Title: UGT78D2 Flavonol 3-O-glucosyltransferase, Arabidopsis thaliana [Q9LFJ8]

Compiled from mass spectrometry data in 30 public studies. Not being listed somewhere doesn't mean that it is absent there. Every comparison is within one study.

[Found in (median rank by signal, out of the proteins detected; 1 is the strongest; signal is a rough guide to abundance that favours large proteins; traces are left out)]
• shoot: rank 1100 of 5200 (4 studies, 790 to 2800)
• root: rank 1500 of 6600 (5 studies, 1100 to 2100)
• seedling: rank 1400 of 4100 (10 studies, middle half 1300 to 1700)
• rosette: rank 1400 of 3800 (3 studies, 1200 to 1800)
• leaf: rank 1600 of 3100 (5 studies, 870 to 2000)
• seed: rank 3100 of 7800 (1 study)
• whole plant: rank 2500 of 4800 (4 studies, 1800 to 4900)

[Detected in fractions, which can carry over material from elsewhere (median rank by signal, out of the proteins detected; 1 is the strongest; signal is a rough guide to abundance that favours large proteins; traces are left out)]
• cell suspension culture, soluble fraction: rank 1300 of 6000 (1 study)

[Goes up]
• 24 h high light vs control light, wild type — leaves of five-week-old Arabidopsis thaliana plants — 1.6× (n=3)
• 24 h white light vs 0 h (etiolated) — whole seedlings of Arabidopsis thaliana Col-0 grown 3 days in the dark — 5.8× (n=3)
• 48 h white light vs 0 h (etiolated) — whole seedlings of Arabidopsis thaliana Col-0 grown 3 days in the dark — 5.8× (n=3)
• 72 h white light vs 0 h (etiolated) — whole seedlings of Arabidopsis thaliana Col-0 grown 3 days in the dark — 10× (n=3)
• 96 h white light vs 0 h (etiolated) — whole seedlings of Arabidopsis thaliana Col-0 grown 3 days in the dark — 7.9× (n=3)
• light-grown vs dark-grown — Arabidopsis thaliana cell suspension cultures — 4.7× (n=4)
• nitrogen starvation vs control with nitrogen, in atg5 knockout — Arabidopsis thaliana plants — 1.8× (n=4)